**SKY1 Serine/threonine-protein kinase SKY1 in Saccharomyces cerevisiae [Q03656]**

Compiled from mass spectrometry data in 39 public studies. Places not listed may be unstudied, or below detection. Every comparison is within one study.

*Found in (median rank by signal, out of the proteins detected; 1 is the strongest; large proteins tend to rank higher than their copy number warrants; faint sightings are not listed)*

• cultured cells [#2000 of 3800 (32 studies, middle half 1800 to 2300)]

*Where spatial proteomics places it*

• cytosol [yeast cells]

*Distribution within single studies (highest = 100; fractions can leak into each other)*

• fractions of cultured cells: ER membranes, Rtn1 immunoisolation 100, carbonate-washed membranes 37, crude membranes 28, whole 21

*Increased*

• Hsf1 depletion with Msn2/Msn4 deletion vs wild type, at 37 °C for 60 min — Saccharomyces cerevisiae cells — 3.2x (n=3)

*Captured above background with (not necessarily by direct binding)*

• HA-PUB1 WT pull-down vs background control pull-down — anti-HA pull-downs from Saccharomyces cerevisiae cell lysates — 4.1x (n=5)
• DestniID-Odc1 proximity labeling vs empty-vector control — streptavidin pull-downs of desthiobiotin-labeled proteins from Saccharomyces cerevisiae cells — 2.1x (n=3)

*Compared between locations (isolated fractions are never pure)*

• Elo3-isolated ER membranes vs whole cell lysate — Saccharomyces cerevisiae cells expressing Elo3 bait grown in SCD complete medium — 3.2x higher (n=3)
• Rtn1-isolated ER membranes vs whole cell lysate — Saccharomyces cerevisiae cells expressing Rtn1 bait grown in SCD complete medium — 3.1x higher (n=3)

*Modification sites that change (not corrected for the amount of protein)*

• S21 phosphorylation (Q03656): starvation vs exponential growth — Saccharomyces cerevisiae BY4741 cells — 3.2x higher (n=2)
• S3 phosphorylation (Q03656): rapamycin for 1 h vs untreated, in npr1 deletion cells — Saccharomyces cerevisiae cells grown in synthetic dextrose complete medium — 6x lower (n=3)
• S3 phosphorylation (Q03656): nitrogen starvation vs exponential growth, wild type — Saccharomyces cerevisiae wild-type cells grown in synthetic dextrose complete medium — 3.8x lower (n=6)
• S334 phosphorylation (Q03656): nitrogen starvation vs exponential growth, wild type — Saccharomyces cerevisiae wild-type cells grown in synthetic dextrose complete medium — 2.1x lower (n=6)
• S342 phosphorylation (Q03656): starvation vs exponential growth — Saccharomyces cerevisiae BY4741 cells — 2x lower (n=2)
• S358 phosphorylation (Q03656): rapamycin for 1 h vs untreated, in npr1 deletion cells — Saccharomyces cerevisiae cells grown in synthetic dextrose complete medium — 2x lower (n=3)
• S358 phosphorylation (Q03656): nitrogen starvation vs exponential growth, wild type — Saccharomyces cerevisiae wild-type cells grown in synthetic dextrose complete medium — 1.8x lower (n=6)
• S362 phosphorylation (Q03656): nitrogen starvation vs exponential growth, wild type — Saccharomyces cerevisiae wild-type cells grown in synthetic dextrose complete medium — 2.1x higher (n=6)
• S366 phosphorylation (Q03656): 8 days of starvation vs exponential growth, both untreated — Saccharomyces cerevisiae cells grown in SD medium — 3.2x higher (n=3)
• S366 phosphorylation (Q03656): starvation vs exponential growth — Saccharomyces cerevisiae BY4741 cells — 1.8x higher (n=2)
• S393 phosphorylation (Q03656): nitrogen starvation vs exponential growth, wild type — Saccharomyces cerevisiae wild-type cells grown in synthetic dextrose complete medium — 7.2x lower (n=6)
• S4 phosphorylation (Q03656): rapamycin for 1 h vs untreated, in npr1 deletion cells — Saccharomyces cerevisiae cells grown in synthetic dextrose complete medium — 4.9x lower (n=3)
• S4 phosphorylation (Q03656): 8 days of starvation vs exponential growth, both untreated — Saccharomyces cerevisiae cells grown in SD medium — 10x lower (n=3)
• S4 phosphorylation (Q03656): nitrogen starvation vs exponential growth, wild type — Saccharomyces cerevisiae wild-type cells grown in synthetic dextrose complete medium — 6.3x lower (n=6)
• S410 phosphorylation (Q03656): 8 days of starvation vs exponential growth, both untreated — Saccharomyces cerevisiae cells grown in SD medium — quantified only in day 8 untreated (n=3)
• S410 phosphorylation (Q03656): starvation vs exponential growth — Saccharomyces cerevisiae BY4741 cells — 4.6x higher (n=2)
• S414 phosphorylation (Q03656): starvation vs exponential growth — Saccharomyces cerevisiae BY4741 cells — 4.9x higher (n=2)
• S419 phosphorylation (Q03656): 8 days of starvation vs exponential growth, both untreated — Saccharomyces cerevisiae cells grown in SD medium — quantified only in day 8 untreated (n=3)
• S427 phosphorylation (Q03656): rapamycin for 1 h vs untreated, in npr1 deletion cells — Saccharomyces cerevisiae cells grown in synthetic dextrose complete medium — 4x lower (n=3)
• S427 phosphorylation (Q03656): nitrogen starvation vs exponential growth, wild type — Saccharomyces cerevisiae wild-type cells grown in synthetic dextrose complete medium — 6.6x lower (n=6)
• S432 phosphorylation (Q03656): rapamycin for 1 h vs untreated, in npr1 deletion cells — Saccharomyces cerevisiae cells grown in synthetic dextrose complete medium — 4.8x lower (n=3)
• S432 phosphorylation (Q03656): nitrogen starvation vs exponential growth, wild type — Saccharomyces cerevisiae wild-type cells grown in synthetic dextrose complete medium — 6.1x lower (n=6)
• S445 phosphorylation (Q03656): nitrogen starvation vs exponential growth, wild type — Saccharomyces cerevisiae wild-type cells grown in synthetic dextrose complete medium — 3.6x lower (n=6)
• S445 phosphorylation (Q03656): starvation vs exponential growth — Saccharomyces cerevisiae BY4741 cells — 4.4x higher (n=2)
• S449 phosphorylation (Q03656): 8 days of starvation vs exponential growth, both untreated — Saccharomyces cerevisiae cells grown in SD medium — 7.1x lower (n=3)
• S449 phosphorylation (Q03656): nitrogen starvation vs exponential growth, wild type — Saccharomyces cerevisiae wild-type cells grown in synthetic dextrose complete medium — 5.1x lower (n=6)
• S449 phosphorylation (Q03656): starvation vs exponential growth — Saccharomyces cerevisiae BY4741 cells — 5.8x lower (n=2)
• S453 phosphorylation (Q03656): PKA inhibitor vs untreated, in exponential growth — Saccharomyces cerevisiae cells grown in SD medium — 1.8x higher (n=3)
• S453 phosphorylation (Q03656): nitrogen starvation vs exponential growth, wild type — Saccharomyces cerevisiae wild-type cells grown in synthetic dextrose complete medium — 2.2x lower (n=6)
• S58 phosphorylation (Q03656): 8 days of starvation vs exponential growth, both untreated — Saccharomyces cerevisiae cells grown in SD medium — quantified only in day 8 untreated (n=3)
• S58 phosphorylation (Q03656): starvation vs exponential growth — Saccharomyces cerevisiae BY4741 cells — 22x higher (n=2)
• S67 phosphorylation (Q03656): 8 days of starvation vs exponential growth, both untreated — Saccharomyces cerevisiae cells grown in SD medium — quantified only in day 8 untreated (n=3)
• S71 phosphorylation (Q03656): nitrogen starvation vs exponential growth, wild type — Saccharomyces cerevisiae wild-type cells grown in synthetic dextrose complete medium — 2.2x higher (n=6)
• S72 phosphorylation (Q03656): rapamycin for 1 h vs untreated, in npr1 deletion cells — Saccharomyces cerevisiae cells grown in synthetic dextrose complete medium — 2.1x higher (n=3)
• S72 phosphorylation (Q03656): nitrogen starvation vs exponential growth, wild type — Saccharomyces cerevisiae wild-type cells grown in synthetic dextrose complete medium — 2.6x higher (n=6)
• T338 phosphorylation (Q03656): nitrogen starvation vs exponential growth, wild type — Saccharomyces cerevisiae wild-type cells grown in synthetic dextrose complete medium — 1.6x lower (n=6)
• T383 and/or S393 phosphorylation (Q03656): starvation vs exponential growth — Saccharomyces cerevisiae BY4741 cells — 5.8x lower (n=2)